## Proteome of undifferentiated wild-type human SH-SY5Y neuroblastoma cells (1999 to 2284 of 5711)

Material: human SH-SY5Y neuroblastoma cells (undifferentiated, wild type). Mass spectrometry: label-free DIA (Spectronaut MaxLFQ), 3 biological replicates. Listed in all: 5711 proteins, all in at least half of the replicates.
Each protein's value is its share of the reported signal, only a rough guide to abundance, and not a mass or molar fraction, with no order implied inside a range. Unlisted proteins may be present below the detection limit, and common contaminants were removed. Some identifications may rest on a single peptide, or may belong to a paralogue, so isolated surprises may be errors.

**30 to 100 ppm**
AAAS, Aladin [Q9NRG9]
ACACA, Acetyl-CoA carboxylase 1 [Q13085]
ACOT13, Acyl-coenzyme A thioesterase 13 [Q9NPJ3]
ARF6, ADP-ribosylation factor 6 [P62330]
ARL6IP5, PRA1 family protein 3 [O75915]
ARMC9, LisH domain-containing protein ARMC9 [Q7Z3E5]
ASCC3, Activating signal cointegrator 1 complex subunit 3 [Q8N3C0]
ASPH, Aspartyl/asparaginyl beta-hydroxylase [Q12797]
ATG3, Ubiquitin-like-conjugating enzyme ATG3 [Q9NT62]
CLPP, ATP-dependent Clp protease proteolytic subunit, mitochondrial [Q16740]
CPSF2, Cleavage and polyadenylation specificity factor subunit 2 [Q9P2I0]
CPVL, Probable serine carboxypeptidase CPVL [Q9H3G5]
CUL2, Cullin-2 [Q13617]
DNAJB6, DnaJ homolog subfamily B member 6 [O75190]
EXOC3, Exocyst complex component 3 [O60645]
FAF2, FAS-associated factor 2 [Q96CS3]
FAM3C, Protein FAM3C [Q92520]
GATAD2B, Transcriptional repressor p66-beta [Q8WXI9]
GEMIN4, Gem-associated protein 4 [P57678]
GNAQ, Guanine nucleotide-binding protein G(q) subunit alpha [P50148]
HAGH, Hydroxyacylglutathione hydrolase, mitochondrial [Q16775]
KDM3B, Lysine-specific demethylase 3B [Q7LBC6]
KHDRBS3, KH domain-containing, RNA-binding, signal transduction-associated protein 3 [O75525]
LRP1, Prolow-density lipoprotein receptor-related protein 1 [Q07954]
MAP2K2, Dual specificity mitogen-activated protein kinase kinase 2 [P36507]
MEPCE, 7SK snRNA methylphosphate capping enzyme [Q7L2J0]
MIEN1, Migration and invasion enhancer 1 [Q9BRT3]
MRPL1, Large ribosomal subunit protein uL1m [Q9BYD6]
MRPL41, Large ribosomal subunit protein mL41 [Q8IXM3]
MRPL46, Large ribosomal subunit protein mL46 [Q9H2W6]
NUP85, Nuclear pore complex protein Nup85 [Q9BW27]
PACSIN2, Protein kinase C and casein kinase substrate in neurons protein 2 [Q9UNF0]
PALLD, Palladin [Q8WX93]
PHIP, PH-interacting protein [Q8WWQ0]
POLR2H, DNA-directed RNA polymerases I, II, and III subunit RPABC3 [P52434]
PPP4R3A, Serine/threonine-protein phosphatase 4 regulatory subunit 3A [Q6IN85]
PYCR2, Isoform of Q96C36, pyrroline-5-carboxylate reductase [A0A087WTV6]
RDH11, Retinol dehydrogenase 11 [Q8TC12]
RFC3, Replication factor C subunit 3 [P40938]
RRM2, Ribonucleoside-diphosphate reductase subunit M2 [P31350]
RUFY1, RUN and FYVE domain-containing protein 1 [Q96T51]
SEC24B, Protein transport protein Sec24B [O95487]
SELENOH, Selenoprotein H [Q8IZQ5]
SUPV3L1, ATP-dependent RNA helicase SUPV3L1, mitochondrial [Q8IYB8]
TAGLN3, Transgelin-3 [Q9UI15]
THUMPD3, tRNA (guanine(6)-N(2))-methyltransferase THUMP3 [Q9BV44]
TOMM20, Mitochondrial import receptor subunit TOM20 homolog [Q15388]
TRIP12, Isoform of Q14669, E3 ubiquitin-protein ligase [A0A6Q8PHK0]
TRMT6, tRNA (adenine(58)-N(1))-methyltransferase non-catalytic subunit TRM6 [Q9UJA5]
UBR7, Putative E3 ubiquitin-protein ligase UBR7 [Q8N806]
UHRF1, E3 ubiquitin-protein ligase UHRF1 [Q96T88]

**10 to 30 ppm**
ABHD14B, Putative protein-lysine deacylase ABHD14B [Q96IU4]
ABI2, Abl interactor 2 [Q9NYB9]
ABLIM1, Actin-binding LIM protein 1 [O14639]
ACO1, Cytoplasmic aconitate hydratase [P21399]
ACSL1, Long-chain-fatty-acid--CoA ligase 1 [P33121]
ACY1, Aminoacylase-1 [Q03154]
ADAM10, Disintegrin and metalloproteinase domain-containing protein 10 [O14672]
ADI1, Acireductone dioxygenase [Q9BV57]
AFG2A, ATPase family gene 2 protein homolog A [Q8NB90]
ALDH1B1, Aldehyde dehydrogenase X, mitochondrial [P30837]
ALDH3A2, Aldehyde dehydrogenase family 3 member A2 [P51648]
AP2S1, AP-2 complex subunit sigma [P53680]
AP3S1, AP-3 complex subunit sigma-1 [Q92572]
ARFGAP2, ADP-ribosylation factor GTPase-activating protein 2 [Q8N6H7]
ARHGAP17, Rho GTPase-activating protein 17 [Q68EM7]
ARL1, ADP-ribosylation factor-like protein 1 [P40616]
ARL2, ADP-ribosylation factor-like protein 2 [P36404]
ARMC10, Armadillo repeat-containing protein 10 [Q8N2F6]
ATP6V1H, V-type proton ATPase subunit H [Q9UI12]
ATP8A1, Phospholipid-transporting ATPase IA [Q9Y2Q0]
BCL2L13, Bcl-2-like protein 13 [Q9BXK5]
BIN1, Myc box-dependent-interacting protein 1 [O00499]
BMS1, Ribosome biogenesis protein BMS1 homolog [Q14692]
BUD31, Protein BUD31 homolog [P41223]
C11orf96, Uncharacterized protein C11orf96 [Q7Z7L8]
C12orf57, Protein C10 [Q99622]
CARM1, Histone-arginine methyltransferase CARM1 [Q86X55]
CAT, Catalase [P04040]
CBL, E3 ubiquitin-protein ligase CBL [P22681]
CCDC12, Coiled-coil domain-containing protein 12 [Q8WUD4]
CD9, CD9 antigen [P21926]
CDC40, Pre-mRNA-processing factor 17 [O60508]
CEP44, Centrosomal protein of 44 kDa [Q9C0F1]
CERS2, Ceramide synthase 2 [Q96G23]
CETN2, Centrin-2 [P41208]
CFAP20, Cilia- and flagella-associated protein 20 [Q9Y6A4]
CFDP1, Craniofacial development protein 1 [Q9UEE9]
CGGBP1, CGG triplet repeat-binding protein 1 [Q9UFW8]
CHMP1A, Charged multivesicular body protein 1a [Q9HD42]
CIP2A, Protein CIP2A [Q8TCG1]
CKMT1A, Creatine kinase U-type, mitochondrial [P12532]
CNOT2, CCR4-NOT transcription complex subunit 2 [Q9NZN8]
CNOT9, CCR4-NOT transcription complex subunit 9 [Q92600]
CNTFR, Ciliary neurotrophic factor receptor subunit alpha [P26992]
CNTN1, Contactin-1 [Q12860]
COPS7A, COP9 signalosome complex subunit 7a [Q9UBW8]
COX6B1, Cytochrome c oxidase subunit 6B1 [P14854]
CREB1, Cyclic AMP-responsive element-binding protein 1 [P16220]
CSTF1, Cleavage stimulation factor subunit 1 [Q05048]
CTPS2, CTP synthase 2 [Q9NRF8]
CTSA, Lysosomal protective protein [P10619]
CUTA, Protein CutA [O60888]
CYB5A, Cytochrome b5 [P00167]
CYGB, Cytoglobin [Q8WWM9]
DCAF7, DDB1- and CUL4-associated factor 7 [P61962]
DCTN4, Dynactin subunit 4 [Q9UJW0]
DERA, Deoxyribose-phosphate aldolase [Q9Y315]
DHX16, Pre-mRNA-splicing factor ATP-dependent RNA helicase DHX16 [O60231]
DHX38, Pre-mRNA-splicing factor ATP-dependent RNA helicase PRP16 [Q92620]
DNAJC11, DnaJ homolog subfamily C member 11 [Q9NVH1]
DNPEP, Aspartyl aminopeptidase [Q9ULA0]
DNTTIP2, Deoxynucleotidyltransferase terminal-interacting protein 2 [Q5QJE6]
DPY19L1, Isoform of Q2PZI1, Probable C-mannosyltransferase DPY19L1 [A0A1B0GW05]
DTD1, D-aminoacyl-tRNA deacylase 1 [Q8TEA8]
DUSP3, Dual specificity protein phosphatase 3 [P51452]
ECHDC1, Ethylmalonyl-CoA decarboxylase [Q9NTX5]
EEA1, Early endosome antigen 1 [Q15075]
EFL1, Elongation factor-like GTPase 1 [Q7Z2Z2]
EIF2B3, Translation initiation factor eIF2B subunit gamma [Q9NR50]
EXOC1, Exocyst complex component 1 [Q9NV70]
EXOC2, Exocyst complex component 2 [Q96KP1]
EXOC8, Exocyst complex component 8 [Q8IYI6]
EXOSC6, Exosome complex component MTR3 [Q5RKV6]
EXOSC7, Exosome complex component RRP42 [Q15024]
FADS2, Acyl-CoA 6-desaturase [O95864]
FAM114A2, Protein FAM114A2 [Q9NRY5]
FAM50A, Protein FAM50A [Q14320]
FARP1, FERM, ARHGEF and pleckstrin domain-containing protein 1 [Q9Y4F1]
FLAD1, FAD synthase [Q8NFF5]
FNBP1L, Formin-binding protein 1-like [Q5T0N5]
FRG1, Protein FRG1 [Q14331]
GABARAPL2, Gamma-aminobutyric acid receptor-associated protein-like 2 [P60520]
GALM, Galactose mutarotase [Q96C23]
GALNT2, Polypeptide N-acetylgalactosaminyltransferase 2 [Q10471]
GLRX5, Glutaredoxin-related protein 5, mitochondrial [Q86SX6]
GLYR1, Cytokine-like nuclear factor N-PAC [Q49A26]
GM2A, Ganglioside GM2 activator [P17900]
GMPPB, Mannose-1-phosphate guanylyltransferase catalytic subunit beta [Q9Y5P6]
GNE, Bifunctional UDP-N-acetylglucosamine 2-epimerase/N-acetylmannosamine kinase [Q9Y223]
GNG2, Guanine nucleotide-binding protein G(I)/G(S)/G(O) subunit gamma-2 [P59768]
GOLGA2, Golgin subfamily A member 2 [Q08379]
GOSR2, Golgi SNAP receptor complex member 2 [O14653]
GPRIN1, G protein-regulated inducer of neurite outgrowth 1 [Q7Z2K8]
GRWD1, Glutamate-rich WD repeat-containing protein 1 [Q9BQ67]
GSTT2/GSTT2B, Glutathione S-transferase theta-2 [P0CG29]
GTF3C5, General transcription factor 3C polypeptide 5 [Q9Y5Q8]
HSDL1, Inactive hydroxysteroid dehydrogenase-like protein 1 [Q3SXM5]
INTS1, Integrator complex subunit 1 [Q8N201]
IQGAP3, Ras GTPase-activating-like protein IQGAP3 [Q86VI3]
IRF2BP2, Interferon regulatory factor 2-binding protein 2 [Q7Z5L9]
IRF2BPL, Probable E3 ubiquitin-protein ligase IRF2BPL [Q9H1B7]
ITGAD, Integrin alpha-D [Q13349]
IVD, Isovaleryl-CoA dehydrogenase, mitochondrial [P26440]
IWS1, Protein IWS1 homolog [Q96ST2]
KCTD15, BTB/POZ domain-containing protein KCTD15 [Q96SI1]
KIDINS220, Kinase D-interacting substrate of 220 kDa [Q9ULH0]
KIF11, Kinesin-like protein KIF11 [P52732]
KRR1, KRR1 small subunit processome component homolog [Q13601]
LANCL2, LanC-like protein 2 [Q9NS86]
LARP4B, La-related protein 4B [Q92615]
LARP7, La-related protein 7 [Q4G0J3]
LARS2, Leucine--tRNA ligase, mitochondrial [Q15031]
LIMD2, LIM domain-containing protein 2 [Q9BT23]
LRPAP1, Alpha-2-macroglobulin receptor-associated protein [P30533]
LUZP1, Leucine zipper protein 1 [Q86V48]
LZTFL1, Leucine zipper transcription factor-like protein 1 [Q9NQ48]
MAD1L1, Mitotic spindle assembly checkpoint protein MAD1 [Q9Y6D9]
MAP1A, Isoform of P78559, Microtubule-associated protein 1A [E9PGC8]
MEX3A, RNA-binding protein MEX3A [A1L020]
MINPP1, Multiple inositol polyphosphate phosphatase 1 [Q9UNW1]
MLH1, DNA mismatch repair protein Mlh1 [P40692]
MORF4L1, Mortality factor 4-like protein 1 [Q9UBU8]
MRPL13, Large ribosomal subunit protein uL13m [Q9BYD1]
MRPL17, Large ribosomal subunit protein bL17m [Q9NRX2]
MRPL23, Large ribosomal subunit protein uL23m [Q16540]
MRPL28, Large ribosomal subunit protein bL28m [Q13084]
MRPL43, Large ribosomal subunit protein mL43 [Q8N983]
MRPL44, Large ribosomal subunit protein mL44 [Q9H9J2]
MRPL45, Large ribosomal subunit protein mL45 [Q9BRJ2]
MRPS10, Small ribosomal subunit protein uS10m [P82664]
MRPS28, Small ribosomal subunit protein bS1m [Q9Y2Q9]
MTR, Methionine synthase [Q99707]
MTX2, Metaxin-2 [O75431]
MZT1, Mitotic-spindle organizing protein 1 [Q08AG7]
NAA25, N-alpha-acetyltransferase 25, NatB auxiliary subunit [Q14CX7]
NDUFA2, NADH dehydrogenase [ubiquinone] 1 alpha subcomplex subunit 2 [O43678]
NDUFB4, NADH dehydrogenase [ubiquinone] 1 beta subcomplex subunit 4 [O95168]
NDUFB5, NADH dehydrogenase [ubiquinone] 1 beta subcomplex subunit 5, mitochondrial [O43674]
NDUFB9, NADH dehydrogenase [ubiquinone] 1 beta subcomplex subunit 9 [Q9Y6M9]
NDUFS4, NADH dehydrogenase [ubiquinone] iron-sulfur protein 4, mitochondrial [O43181]
NDUFS7, NADH dehydrogenase [ubiquinone] iron-sulfur protein 7, mitochondrial [O75251]
NDUFS8, NADH dehydrogenase [ubiquinone] iron-sulfur protein 8, mitochondrial [O00217]
NELFA, Negative elongation factor A [Q9H3P2]
NOP14, Nucleolar protein 14 [P78316]
NOP16, Nucleolar protein 16 [Q9Y3C1]
NPC2, NPC intracellular cholesterol transporter 2 [P61916]
NUP188, Nucleoporin NUP188 [Q5SRE5]
NUP35, Nucleoporin NUP35 [Q8NFH5]
NUP43, Nucleoporin Nup43 [Q8NFH3]
NUP58, Nucleoporin p58/p45 [Q9BVL2]
ORC2, Origin recognition complex subunit 2 [Q13416]
OSGEP, tRNA N6-adenosine threonylcarbamoyltransferase [Q9NPF4]
PALM, Paralemmin-1 [O75781]
PBK, Lymphokine-activated killer T-cell-originated protein kinase [Q96KB5]
PBXIP1, Pre-B-cell leukemia transcription factor-interacting protein 1 [Q96AQ6]
PCYT2, Ethanolamine-phosphate cytidylyltransferase [Q99447]
PDLIM4, PDZ and LIM domain protein 4 [P50479]
PELP1, Proline-, glutamic acid- and leucine-rich protein 1 [Q8IZL8]
PFN3, Profilin-3 [P60673]
PHF5A, PHD finger-like domain-containing protein 5A [Q7RTV0]
PICALM, Phosphatidylinositol-binding clathrin assembly protein [Q13492]
PIK3C2A, Phosphatidylinositol 4-phosphate 3-kinase C2 domain-containing subunit alpha [O00443]
PIK3C3, Phosphatidylinositol 3-kinase catalytic subunit type 3 [Q8NEB9]
PITRM1, Presequence protease, mitochondrial [Q5JRX3]
PKN2, Serine/threonine-protein kinase N2 [Q16513]
PLRG1, Pleiotropic regulator 1 [O43660]
PNKP, Bifunctional polynucleotide phosphatase/kinase [Q96T60]
POGLUT2, Protein O-glucosyltransferase 2 [Q6UW63]
POLR1C, DNA-directed RNA polymerases I and III subunit RPAC1 [O15160]
PPIL4, Peptidyl-prolyl cis-trans isomerase-like 4 [Q8WUA2]
PPP1R18, Phostensin [Q6NYC8]
PPP1R8, Nuclear inhibitor of protein phosphatase 1 [Q12972]
PPP2R5C, Serine/threonine-protein phosphatase 2A 56 kDa regulatory subunit gamma isoform [Q13362]
PRKRA, Interferon-inducible double-stranded RNA-dependent protein kinase activator A [O75569]
PRP4K, Serine/threonine-protein kinase PRP4 homolog [Q13523]
PRPF38A, Pre-mRNA-splicing factor 38A [Q8NAV1]
PRRC1, Protein PRRC1 [Q96M27]
PTK2, Focal adhesion kinase 1 [Q05397]
RAB8A, Ras-related protein Rab-8A [P61006]
RAP2C, Ras-related protein Rap-2c [Q9Y3L5]
RB1, Retinoblastoma-associated protein [P06400]
RBBP5, Retinoblastoma-binding protein 5 [Q15291]
RCOR3, REST corepressor 3 [Q9P2K3]
RIC8A, Chaperone Ric-8A [Q9NPQ8]
RIF1, Telomere-associated protein RIF1 [Q5UIP0]
RMDN1, Regulator of microtubule dynamics protein 1 [Q96DB5]
ROCK2, Rho-associated protein kinase 2 [O75116]
RPL7L1, Ribosomal protein uL30-like [Q6DKI1]
SCAMP1, Secretory carrier-associated membrane protein 1 [O15126]
SCPEP1, Retinoid-inducible serine carboxypeptidase [Q9HB40]
SDC1, Syndecan-1 [P18827]
SH3GLB2, Endophilin-B2 [Q9NR46]
SLC12A2, Solute carrier family 12 member 2 [P55011]
SLC16A1, Monocarboxylate transporter 1 [P53985]
SLC25A1, Tricarboxylate transport protein, mitochondrial [P53007]
SLC25A20, Mitochondrial carnitine/acylcarnitine carrier protein [O43772]
SNAP23, Synaptosomal-associated protein 23 [O00161]
SNX4, Sorting nexin-4 [O95219]
SRC, Proto-oncogene tyrosine-protein kinase Src [P12931]
SREK1, Splicing regulatory glutamine/lysine-rich protein 1 [Q8WXA9]
STAT3, Isoform of P40763, Signal transducer and activator of transcription [A0A7I2V2G1]
STK39, Isoform of Q9UEW8, STE20/SPS1-related proline-alanine-rich protein kinase [A0A8V8TKT5]
STRN, Striatin [O43815]
STX12, Syntaxin-12 [Q86Y82]
SUMO2, Small ubiquitin-related modifier 2 [P61956]
SURF1, Surfeit locus protein 1 [Q15526]
SYNE1, Nesprin-1 [Q8NF91]
SYPL1, Synaptophysin-like protein 1 [Q16563]
SYT1, Synaptotagmin-1 [P21579]
TATDN1, Deoxyribonuclease TATDN1 [Q6P1N9]
TCF4, Transcription factor 4 [P15884]
TFCP2, Alpha-globin transcription factor CP2 [Q12800]
TFIP11, Tuftelin-interacting protein 11 [Q9UBB9]
TGIF2LX, Homeobox protein TGIF2LX [Q8IUE1]
THOC5, THO complex subunit 5 [Q13769]
TICAM2/TMED7, TIR domain-containing adapter molecule 2 [Q86XR7]
TJP2, Tight junction protein 2 [Q9UDY2]
TMED5, Transmembrane emp24 domain-containing protein 5 [Q9Y3A6]
TOMM5, Mitochondrial import receptor subunit TOM5 homolog [Q8N4H5]
TRIM24, Transcription intermediary factor 1-alpha [O15164]
UBE3A, Ubiquitin-protein ligase E3A [Q05086]
UBQLN2, Ubiquilin-2 [Q9UHD9]
VAC14, Protein VAC14 homolog [Q08AM6]
VPS16, Vacuolar protein sorting-associated protein 16 homolog [Q9H269]
VPS26B, Vacuolar protein sorting-associated protein 26B [Q4G0F5]
WASHC4, WASH complex subunit 4 [Q2M389]
WASHC5, WASH complex subunit 5 [Q12768]
WDR3, WD repeat-containing protein 3 [Q9UNX4]
WDR82, WD repeat-containing protein 82 [Q6UXN9]
WNK1, Serine/threonine-protein kinase WNK1 [Q9H4A3]
XRCC1, DNA repair protein XRCC1 [P18887]
ZC3H11A, Zinc finger CCCH domain-containing protein 11A [O75152]
ZC3H15, Zinc finger CCCH domain-containing protein 15 [Q8WU90]
ZC3H4, Zinc finger CCCH domain-containing protein 4 [Q9UPT8]
ZMYM2, Zinc finger MYM-type protein 2 [Q9UBW7]